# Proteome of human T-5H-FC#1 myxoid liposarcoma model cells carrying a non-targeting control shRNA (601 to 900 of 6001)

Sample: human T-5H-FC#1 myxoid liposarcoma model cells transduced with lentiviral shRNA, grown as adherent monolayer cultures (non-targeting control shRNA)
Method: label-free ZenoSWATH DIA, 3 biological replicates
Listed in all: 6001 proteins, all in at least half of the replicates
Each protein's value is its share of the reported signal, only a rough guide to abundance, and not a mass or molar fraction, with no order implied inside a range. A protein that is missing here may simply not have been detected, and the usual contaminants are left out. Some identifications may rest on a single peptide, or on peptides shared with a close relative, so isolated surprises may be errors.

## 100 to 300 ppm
ACADM [P11310]
ACAT1 [P24752]
ACO1 [P21399]
ACP1 [P24666]
AK1 [P00568]
ALDH7A1 [P49419]
ANXA11 [P50995]
AP2M1 [Q96CW1]
AP2S1 [P53680]
API5 [Q9BZZ5]
APRT [P07741]
ARCN1 [P48444]
ARL3 [P36405]
ARPC1A [Q92747]
ATP5F1C [P36542]
ATP5ME [P56385]
ATP5MG [O75964]
ATP5PO [P48047]
ATP6V1A [P38606]
ATXN2L [Q8WWM7]
AVEN [Q9NQS1]
BAG2 [O95816]
BAG3 [O95817]
BCAP31 [P51572]
BCAT1 [P54687]
BCCIP [Q9P287]
BTF3L4 [Q96K17]
CAND1 [Q86VP6]
CAPN1 [P07384]
CAPZA2 [P47755]
CARS1 [P49589]
CD151 [P48509]
CD63 [P08962]
CDK1 [P06493]
CDKN2A
CEP170 [Q5SW79]
CHORDC1 [Q9UHD1]
CLASP2 [O75122]
CMPK1 [P30085]
CNBP [P62633]
CNN3 [Q15417]
COLGALT1 [Q8NBJ5]
COMT [P21964]
COPE [O14579]
COPG1 [Q9Y678]
COX17 [Q14061]
COX6B1 [P14854]
COX6C [P09669]
CPNE1 [Q99829]
CPSF6 [Q16630]
CRKL [P46109]
CRYZ [Q08257]
CTPS1 [P17812]
CTSC [P53634]
CUL4B [Q13620]
CYB5R3 [P00387]
CYC1 [P08574]
DAD1 [P61803]
DAZAP1 [Q96EP5]
DDX1 [Q92499]
DDX39B [Q13838]
DDX3X [O00571]
DDX46 [Q7L014]
DENR [O43583]
DFFA [O00273]
DLD [P09622]
DNAJA2 [O60884]
DNAJC8 [O75937]
DPYSL3 [Q14195]
DR1 [Q01658]
DSP [P15924]
DYNC1H1 [Q14204]
EEF1A2 [Q05639]
EIF1AX [P47813]
EIF2S2 [P20042]
EIF3B [P55884]
EIF4A3 [P38919]
EIF4E [P06730]
ENY2 [Q9NPA8]
EPRS1 [P07814]
ERH [P84090]
ERP44 [Q9BS26]
ESD [P10768]
ETF1 [P62495]
ETFA [P13804]
ETFB [P38117]
EXOSC7 [Q15024]
FBL [P22087]
FDPS [P14324]
FH [P07954]
FHL2 [Q14192]
FKBP2 [P26885]
FXR1 [P51114]
G3BP2 [Q9UN86]
GFPT1 [Q06210]
GFPT2 [O94808]
GFUS [Q13630]
GLRX [P35754]
GMPPB [Q9Y5P6]
GNB2 [P62879]
GNG12 [Q9UBI6]
GNG5 [P63218]
GNPDA1 [P46926]
GNS [P15586]
GRHPR [Q9UBQ7]
GYG1 [P46976]
HADHA [P40939]
HAS1 [Q92839]
HEXB [P07686]
HLA-A [P04439]
HM13 [Q8TCT9]
HMGB3 [O15347]
HNRNPR [O43390]
HNRNPUL1 [Q9BUJ2]
HNRNPUL2 [Q1KMD3]
HPCAL1 [P37235]
HYOU1 [Q9Y4L1]
IDH1 [O75874]
IFIT1 [P09914]
IKBIP [Q70UQ0]
ILF2 [Q12905]
IMMT [Q16891]
IMPA1 [P29218]
IMPACT [Q9P2X3]
IPO7 [O95373]
IQGAP1 [P46940]
ITGA2 [P17301]
ITGA3 [P26006]
ITGA5 [P08648]
ITPA [Q9BY32]
JPT2 [Q9H910]
KIF5B [P33176]
LAMC1 [P11047]
LIMA1 [Q9UHB6]
LMAN1 [P49257]
LMNB2 [Q03252]
LSM6 [P62312]
LSM7 [Q9UK45]
LSM8 [O95777]
LYPLA1 [O75608]
MAGOHB [Q96A72]
MAP1B [P46821]
MAPK1 [P28482]
MAT2B [Q9NZL9]
MATR3 [P43243]
MCM2 [P49736]
MCM3 [P25205]
MCM5 [P33992]
MESD [Q14696]
MMP1 [P03956]
MRPL12 [P52815]
MT2A [P02795]
MTMR11 [A4FU01]
MVP [Q14764]
MYL9 [P24844]
MYO5C [Q9NQX4]
NAA50 [Q9GZZ1]
NAXE [Q8NCW5]
NEDD8 [Q15843]
NIBAN2 [Q96TA1]
NME2 [P22392]
NNMT [P40261]
NOLC1 [Q14978]
NPC2 [P61916]
NUCKS1 [Q9H1E3]
NUDT5 [Q9UKK9]
OTUB1 [Q96FW1]
P4HA1 [P13674]
PABPC4 [Q13310]
PAK1IP1 [Q9NWT1]
PCNP [Q8WW12]
PCYT1A [P49585]
PDAP1 [Q13442]
PDCD6IP [Q8WUM4]
PDLIM5 [Q96HC4]
PEPD [P12955]
PFAS [O15067]
PFDN1 [O60925]
PFDN5 [Q99471]
PGLS [O95336]
PGM3 [O95394]
PGRMC2 [O15173]
PLOD3 [O60568]
POLD1 [P28340]
PPAT [Q06203]
PPID [Q08752]
PPM1G [O15355]
PPME1 [Q9Y570]
PPP1CA [P62136]
PPP1R21 [Q6ZMI0]
PREP [P48147]
PRKDC [P78527]
PRRC1 [Q96M27]
PSIP1 [O75475]
PSMC1 [P62191]
PSMC2 [P35998]
PSMC4 [P43686]
PSMC6 [P62333]
PSMD1 [Q99460]
PSMD11 [O00231]
PSMD12 [O00232]
PSMD2 [Q13200]
PSMD3 [O43242]
PSMD4 [P55036]
PSMD6 [Q15008]
PSMD9 [O00233]
PSME2 [Q9UL46]
PSME3 [P61289]
PSPC1 [Q8WXF1]
PUF60 [Q9UHX1]
PYGB [P11216]
RAB14 [P61106]
RAB18 [Q9NP72]
RAB1A [P62820]
RAB2A [P61019]
RAD23A [P54725]
RANGAP1 [P46060]
RARS1 [P54136]
RBBP4 [Q09028]
RBBP7 [Q16576]
RBM14 [Q96PK6]
RBM25 [P49756]
RBM39 [Q14498]
RBMX [P38159]
RCC2 [Q9P258]
RGS10 [O43665]
RHOA [P61586]
RHOC [P08134]
RIPK2 [O43353]
RPL13A [P40429]
RPL22L1 [Q6P5R6]
RPL26 [P61254]
RPL36A [P83881]
RPL36AL [Q969Q0]
RPL37A [P61513]
RPS26 [P62854]
RPS27A [P62979]
RSL1D1 [O76021]
RSU1 [Q15404]
RTCB [Q9Y3I0]
SAE1 [Q9UBE0]
SAFB [Q15424]
SAP18 [O00422]
SBDS [Q9Y3A5]
SCP2 [P22307]
SDHA [P31040]
SEC61A1 [P61619]
SEPTIN9 [Q9UHD8]
SF1 [Q15637]
SF3B2 [Q13435]
SF3B3 [Q15393]
SH3GL1 [Q99961]
SLC25A24 [Q6NUK1]
SMAP [O00193]
SMS [P52788]
SNU13 [P55769]
SOD2 [P04179]
SPCS2 [Q15005]
SPR [P35270]
SPTAN1 [Q13813]
SRP14 [P37108]
SRPRB [Q9Y5M8]
SRRT [Q9BXP5]
SRSF2 [Q01130]
SRSF5 [Q13243]
SSR4 [P51571]
STAT1 [P42224]
STT3A [P46977]
SUMO1 [P63165]
SYNE3 [Q6ZMZ3]
TCEA1 [P23193]
TFAM [Q00059]
TFPI2 [P48307]
TGM2 [P21980]
TMCO1 [Q9UM00]
TMEM109 [Q9BVC6]
TOP1 [P11387]
TOR1AIP1 [Q5JTV8]
TPR [P12270]
TUBA1C [Q9BQE3]
TWF1 [Q12792]
UBAP2L [Q14157]
UBE2I [P63279]
UBE2K [P61086]
UBE2L3 [P68036]
UBE2M [P61081]
UBE2V2 [Q15819]
UGDH [O60701]
UQCRC1 [P31930]
USP5 [P45974]
VBP1 [P61758]
VPS26A [O75436]
VPS35 [Q96QK1]
VTA1 [Q9NP79]
XPO1 [O14980]
YBX3 [P16989]
YKT6 [O15498]
ZC3H15 [Q8WU90]
ZFYVE19 [Q96K21]
ZRANB2 [O95218]